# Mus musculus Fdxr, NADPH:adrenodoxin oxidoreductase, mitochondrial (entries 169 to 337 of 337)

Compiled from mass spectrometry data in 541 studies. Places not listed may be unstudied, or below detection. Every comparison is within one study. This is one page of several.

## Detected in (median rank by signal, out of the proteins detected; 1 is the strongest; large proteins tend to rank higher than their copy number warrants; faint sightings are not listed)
• cortical astrocytes [no. 2900 of 6500 (1 study)]
• pancreatic cancer organoids [no. 2500 of 5100 (1 study)]
• mixed forebrain culture [no. 2100 of 3300 (1 study)]
• embryo [no. 2600 of 5400 (2 studies, 2300 to 3000)]
• tenocytes [no. 2800 of 6200 (1 study)]
• brain [no. 2800 of 5900 (28 studies, middle half 2200 to 3400)]
• soleus muscle [no. 2500 of 4800 (5 studies, 1400 to 2900)]
• bone marrow-derived macrophages [no. 2900 of 6300 (6 studies, 1600 to 3900)]
• pelvis [no. 2800 of 6100 (1 study)]
• muscle [no. 2200 of 3500 (1 study)]
• embryonic stem cells [no. 2700 of 5300 (17 studies, middle half 2500 to 3100)]
• hippocampus [no. 2700 of 5500 (21 studies, middle half 2200 to 3100)]
• microglia [no. 2900 of 6300 (7 studies, 2000 to 4800)]
• immortalized macrophages [no. 2200 of 3400 (2 studies, 1300 to 3000)]
• femur [no. 3000 of 6200 (1 study)]
• cortical cultures (Mus musculus with Human alphaherpesvirus 1) [no. 2400 of 4100 (1 study)]
• pluripotent stem cells [no. 3200 of 7000 (1 study)]
• hippocampal neurons [no. 3300 of 7300 (2 studies, 2900 to 3600)]
• lung neutrophils [no. 2400 of 3800 (1 study)]
• epididymal white adipose tissue [no. 2900 of 5500 (4 studies, 2100 to 3700)]
• blood myeloid cells [no. 3000 of 6000 (1 study)]
• cortical cultures [no. 2500 of 4200 (1 study)]
• spinal cord [no. 2800 of 5300 (2 studies, 2100 to 3600)]
• striatum [no. 3200 of 6500 (5 studies, 1600 to 4300)]
• brain endothelial cells [no. 2800 of 4900 (4 studies, 1800 to 3000)]
• Hoxb8 progenitor cells [no. 2700 of 4800 (1 study)]
• frontal cortex [no. 2900 of 5400 (2 studies, 2500 to 3300)]
• Paneth cells [no. 2700 of 4600 (1 study)]
• T-cell blasts [no. 2600 of 4100 (1 study)]
• muscle stem cells [no. 3100 of 5900 (2 studies, 2400 to 3800)]
• bone marrow inflammatory monocytes [no. 3300 of 6700 (1 study)]
• Paneth cells (Mus musculus with Salmonella enterica) [no. 2800 of 4600 (1 study)]
• mesangial cells [no. 2400 of 3500 (1 study)]
• glomerular endothelial cells [no. 2600 of 4000 (1 study)]
• cardiac outflow tract [no. 3300 of 6200 (1 study)]
• embryonic fibroblasts [no. 3400 of 6700 (15 studies, middle half 2700 to 3800)]
• tendon [no. 2500 of 3600 (1 study)]
• neural stem cells [no. 3400 of 6500 (2 studies, 1700 to 5000)]
• spermatocytes [no. 3500 of 7000 (1 study)]
• cortical neurons [no. 3300 of 6000 (5 studies, 1900 to 3800)]
• cortico-hippocampal neurons [no. 2600 of 4000 (1 study)]
• primary myoblasts [no. 3000 of 5000 (2 studies, 2300 to 3700)]
• intestine [no. 3700 of 7600 (3 studies, 2800 to 5200)]
• paw skin [no. 3500 of 6900 (2 studies, 3400 to 3600)]
• head [no. 3300 of 5800 (1 study)]
• primary neurons [no. 4200 of 9200 (1 study)]
• round spermatids [no. 3600 of 7000 (1 study)]
• cortical neurons (Mus musculus with West Nile virus) [no. 3000 of 4800 (1 study)]
• macrophages [no. 3200 of 5500 (2 studies, 3100 to 3400)]
• skin fibroblasts [no. 3200 of 5400 (1 study)]
• cultured microglia [no. 3700 of 7000 (1 study)]
• somites [no. 4000 of 7500 (1 study)]
• podocytes [no. 4000 of 7400 (1 study)]
• colon (Mus musculus with Citrobacter rodentium) [no. 3200 of 4700 (1 study)]
• spinal cord neural stem cells [no. 3400 of 5400 (1 study)]
• liver sinusoidal endothelial cells [no. 3800 of 6500 (1 study)]
• retina [no. 3700 of 6100 (5 studies, 2400 to 4000)]
• small intestine [no. 3800 of 6000 (2 studies, 3600 to 3900)]
• calvarial osteoblasts [no. 3400 of 4800 (1 study)]
• anterior presomitic mesoderm [no. 4300 of 7500 (1 study)]
• posterior presomitic mesoderm [no. 4300 of 7400 (1 study)]
• MH22a cells [no. 4000 of 6300 (1 study)]
• skeletal muscle [no. 4100 of 6100 (2 studies, 2400 to 5700)]
• cortex [no. 4500 of 6700 (1 study)]
• ML-1 cells [no. 4900 of 7100 (1 study)]
• Hepa 1-6 cells [no. 5100 of 7800 (1 study)]

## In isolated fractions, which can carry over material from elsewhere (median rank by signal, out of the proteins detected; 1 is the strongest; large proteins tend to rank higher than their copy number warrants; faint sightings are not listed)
• heart, mitochondria [no. 340 of 3000 (1 study)]
• mesothelial cells, membranes [no. 570 of 6000 (1 study)]
• brown adipose tissue, mitochondria [no. 290 of 960 (3 studies, 210 to 450)]
• liver, mitochondria [no. 420 of 2000 (5 studies, 360 to 520)]
• bone marrow, membranes [no. 980 of 8500 (1 study)]
• kidney, mitochondria [no. 450 of 1600 (1 study)]
• liver, cytoplasm [no. 1100 of 6600 (1 study)]
• cerebral cortex, synaptoneurosomes [no. 1300 of 8600 (1 study)]
• heart left ventricle, soluble fraction [no. 1000 of 5500 (1 study)]
• brown adipocytes, mitochondria [no. 850 of 3200 (1 study)]
• brain, mitochondria [no. 900 of 3100 (1 study)]
• liver, nuclear extract [no. 1400 of 6500 (1 study)]
• hepatic stellate cells, membranes [no. 1100 of 3900 (1 study)]
• small intestinal epithelial cells, membranes [no. 1800 of 6400 (1 study)]

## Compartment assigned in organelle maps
• mitochondrion [cortical neurons, primary neurons, kidney, liver, E14TG2a cells, RAW264.7 cells]

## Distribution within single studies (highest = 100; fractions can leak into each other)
• liver mitochondria 100, brown adipose tissue mitochondria 71, kidney mitochondria 48, heart mitochondria 30
• liver 100, kidney 73, brain 45
• kidney 100, lung 31, spleen 17, thymus 17
• BV-2 cells 100, cultured microglia 37, microglia 35
• liver 100, kidney 71, brain 52
• heart 100, liver 89, brain 62, large intestine 58, down to small intestine 22
• dorsal spinal cord 100, dorsal root ganglion 95, sciatic nerve 58, paw skin 50
• fractions of 4T1 cells: motile vesicles 100, blebbisomes 41, 2800 g pellet 28, large extracellular vesicles 11, down to small extracellular vesicles 3

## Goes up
• voluntary wheel running vs sedentary, male mice at ZT4, in biceps femoris muscle of young mice: 1.6x (n=3)
• voluntary wheel running vs sedentary, female mice at ZT4, in biceps femoris muscle of young mice: 1.6x (n=3)
• 4 weeks vs 1 week of age, in brain of C57BL/6J mice: 1.6x (n=9)
• 12 weeks high-fat diet vs chow diet, in wild type, in brown adipose tissue of mice: 1.5x (n=4)
• Zbed6 knockout vs wild type, in C2C12 mouse myoblast cells: 1.7x
• CYLD-deficient vs wild-type, day 3 of reprogramming, in mouse embryonic fibroblasts and early iPSC colonies during reprogramming with Yamanaka factors: 1.7x (n=3)
• CYLD-deficient vs wild-type, day 4 of reprogramming, in mouse embryonic fibroblasts and early iPSC colonies during reprogramming with Yamanaka factors: 1.6x (n=3)
• day 3 vs day 0 of reprogramming, CYLD-deficient, in mouse embryonic fibroblasts and early iPSC colonies during reprogramming with Yamanaka factors: 1.8x (n=3)
• COX10 knockout vs wild type, in gastrocnemius muscle of adult male mice: 2.6x (n=3)
• intermittent time-restricted feeding vs ad libitum feeding, in Bdh1 knockout, in mitochondria isolated from hearts of mice: 2.8x (n=5)
• Ssbp1 knockout vs control, in ultrapure mitochondria isolated from hearts of 17-week-old mice: 1.9x (n=5)
• heterozygous Chchd10 mutant knock-in vs wild type, in heart tissue of mice: 1.3x (n=4)
• Polrmt knockout vs control, in Percoll-purified mitochondria from hearts of mice: 2.1x (n=9)
• Tfam knockout vs control, in Percoll-purified mitochondria from hearts of mice: 2.2x (n=2)
• Mterf4 knockout vs control, in Percoll-purified mitochondria from hearts of mice: 1.8x (n=4)
• Lrpprc knockout vs control, in Percoll-purified mitochondria from hearts of mice: 2.1x (n=3)
• Twnk knockout vs control, in Percoll-purified mitochondria from hearts of mice: 1.7x (n=3)
• 4 weeks vs 1 week of age, in kidney of C57BL/6J mice: 2.3x (n=10)
• IMT vs vehicle, both on a chow diet, in liver tissue of adult male C57BL/6N mice on a chow diet: 1.6x (n=3)
• IMT vs vehicle, both on a high-fat diet, in liver tissue of adult male C57BL/6N mice on a high-fat diet: 1.5x (n=3)
• IMT vs vehicle, both on a chow diet, in ultrapure mitochondria isolated from liver of adult male C57BL/6N mice on a chow diet: 1.6x (n=3)
• liver-specific Lonp1 knockout vs wild type, in liver of mice: 1.6x (n=3)
• Ndufs4 knockout vs non-targeting control, in allograft tumors of mouse melanoma cells grown in C57BL/6 mice: 1.5x (n=4)
• tirapazamine-resistant subline (kept in 5 µM tirapazamine) vs parental line, in mouse MH22a hepatoma cells: 1.3x (n=3)
• 4F mini-oocytes (day 21) vs in vivo fully grown oocytes, in oocyte-like cells (mini-oocytes) induced in culture from mouse embryonic stem cells vs fully grown oocytes collected from ovaries of mice: 2.2x (n=3)
• 8F mini-oocytes (day 21) vs in vivo fully grown oocytes, in oocyte-like cells (mini-oocytes) induced in culture from mouse embryonic stem cells vs fully grown oocytes collected from ovaries of mice: 3x (n=3)
• postnatal day 15 vs day 10, in oocytes isolated from mouse ovaries: 1.8x (n=6)
• 24 h 2D culture of primary hepatocytes vs whole liver, in primary hepatocytes isolated from liver of adult male C57BL/6NTac mice and 2D-cultured vs liver of adult male C57BL/6NTac mice: 3.7x (n=8)
• 4 weeks vs 1 week of age, in spleen of C57BL/6J mice: 1.7x (n=10)
• cold (5 °C) vs thermoneutral (30 °C), 3 weeks, in subcutaneous white adipose tissue of male C57BL/6J mice: 1.6x (n=5)
• human aromatase overexpression (AROM+) vs wild type, in testis of 11-month-old male mice: 2.3x (n=3)
• Mov10l1 conditional knockout vs littermate control, in testes of adult mice: 2x (n=5)

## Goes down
• LPS + IL-4 stimulation vs naive, in primary B cells from mouse lymph nodes, activated in culture: 1.6x (n=3)
• activated vs naive, in primary B cells from mouse lymph nodes: 1.6x (n=3)
• LPS and IL-4 (24 h) vs naive, in CD19+ B cells sorted from lymph nodes of adult C57BL/6 mice: 1.6x (n=3)
• anti-CD40 + IL-4 (40 h) vs naive, in B cells purified from lymph nodes of adult C57BL/6 mice: 1.7x (n=3)
• anti-IgM (40 h) vs naive, in B cells purified from lymph nodes of adult C57BL/6 mice: 1.6x (n=3)
• anti-IgM + anti-CD40 (40 h) vs naive, in B cells purified from lymph nodes of adult C57BL/6 mice: 1.6x (n=3)
• anti-IgM + anti-CD40 + IL-4 (40 h) vs naive, in B cells purified from lymph nodes of adult C57BL/6 mice: 1.6x (n=3)
• leukemia with heterozygous mutant IL7R vs control pro/pre-B cells, in sorted CD45-intermediate B220-intermediate IgM-negative pro- and pre-B cell precursors from bone marrow of mice: 1.8x (n=3)
• CD3/CD28 stimulation for 48 h vs not stimulated, Foxk1 knockout, in CD8+ T cells from wild-type mice: 1.5x (n=4)
• epithelial Dhps deletion vs floxed control, both infected with Citrobacter rodentium, in isolated colonic epithelial cells of mice: 2.3x (n=3)
• wild-type C. rodentium-attached cells (6 dpi) vs uninfected, in EpCAM+ colonic epithelial cells sorted from distal colon of C57BL/6 mice: 2.2x (n=3)
• CRM12 C. rodentium-attached cells (6 dpi) vs uninfected, in EpCAM+ colonic epithelial cells sorted from distal colon of C57BL/6 mice: 1.9x (n=3)
• Usp30 knockout vs wild type, IL-2 maintained, in in vitro activated cytotoxic T lymphocytes from mouse, maintained in IL-2: 4.2x (n=4)
• Usp30 knockout vs wild type, both restimulated with anti-CD3 for 4.5 h, in in vitro activated cytotoxic T lymphocytes from mouse, maintained in IL-2: 3.8x (n=4)
• Usp30 knockout vs wild type, both restimulated with anti-CD3 for 4.5 h plus cycloheximide, in in vitro activated cytotoxic T lymphocytes from mouse, maintained in IL-2: 4.6x (n=4)
• 24 h of epiblast-like cell induction vs untreated, in mouse embryonic stem cells (E14TG2a) differentiated towards epiblast-like cells: 1.6x (n=4)
• 48 h of epiblast-like cell induction vs untreated, in mouse embryonic stem cells (E14TG2a) differentiated towards epiblast-like cells: 2.6x (n=4)
• 48 h vs 0 h, in mouse embryonic stem cell-derived gastruloids: 1.9x (n=3)
• 72 h vs 0 h, in mouse embryonic stem cell-derived gastruloids: 2.1x (n=3)
• 96 h vs 0 h, in mouse embryonic stem cell-derived gastruloids: 2.1x (n=3)
• 120 h vs 0 h, in mouse embryonic stem cell-derived gastruloids: 1.6x (n=3)
• day 4 neutrophils vs day 0 progenitors, control cells, in neutrophils differentiated from mouse Hoxb8 cells for 4 days vs mouse Hoxb8 cell-derived progenitors, before differentiation: 1.5x (n=3)
• extracellular Kdo2-lipid A (1 ng/mL, 24 h) vs untreated, in immortalized bone-marrow-derived macrophages from mice: 3.4x (n=3)
• transfected Kdo2-lipid A (1 ng/mL, 24 h) vs untreated, in immortalized bone-marrow-derived macrophages from mice: 2.5x (n=3)
• Pam3CSK4 priming then transfected Kdo2-lipid A vs untreated, in immortalized bone-marrow-derived macrophages from mice: 2.3x (n=3)
• Pam3CSK4 priming then transfected lipid IVa vs untreated, in immortalized bone-marrow-derived macrophages from mice: 4.3x (n=3)
• high-fat diet-induced obesity vs chow-fed control, in inguinal white adipose tissue of adult male C57BL/6J mice: 2.6x (n=5)
• wild-type Citrobacter rodentium infection vs uninfected, in intestinal epithelial cells isolated from the colon of mice: 1.8x (n=2)
• hepatocyte Tsc1 knockout with RagA GTP vs wild type, in livers of adult female mice after 24 h fasting: 1.4x (n=4)
• high-fat diet vs regular chow diet, 6 months, in liver of Ldlr-deficient mice: 1.6x (n=6)
• postnatal day 5 vs day 2, in oocytes isolated from mouse ovaries: 1.9x (n=6)
• high-fat diet, L-NAME and chronic hypoxia vs standard chow diet, in right ventricle of adult mice: 1.6x (n=4)

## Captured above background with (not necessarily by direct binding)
• 10 µM sterculic acid vs vehicle, no LPS, in streptavidin pull-downs of biotin-tetrazine clicked proteins from mouse DC2.4 dendritic cells: 2x (n=3)

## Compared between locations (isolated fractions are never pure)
• MoVes vs small EVs, in extracellular vesicles from mouse 4T1 breast cancer cells: 35x higher (n=3)
• MoVes vs large EVs, in extracellular vesicles from mouse 4T1 breast cancer cells: 7.8x higher (n=3)
• heart vs brown adipose tissue, in Mus musculus mitochondria: 2.3x lower (n=5)
• kidney vs liver, in Mus musculus mitochondria: 1.9x lower (n=5)
• kidney vs brain, in Mus musculus: 1.6x higher (n=2)
• kidney vs brain, in Mus musculus: 1.4x higher (n=2)
• kidney vs liver, ZT4, in Mus musculus nuclear extract: 2.3x lower (n=3)
• kidney vs liver, ZT10, in Mus musculus nuclear extract: 1.9x lower (n=3)
• liver vs heart, in Mus musculus mitochondria: 3.3x higher (n=5)
• liver vs brain, in Mus musculus: 2.2x higher (n=2)
• liver vs brain, in Mus musculus: 1.9x higher (n=2)
• lung vs kidney, in Mus musculus: 3.6x lower (n=3)
• lung vs liver, ZT10, in Mus musculus nuclear extract: 6.4x lower (n=3)
• sorted mast cells vs total peritoneal exudate cells, in Mus musculus: 2.1x higher (n=6)
• pDC vs cDC2, in Mus musculus: 1.8x higher (n=4)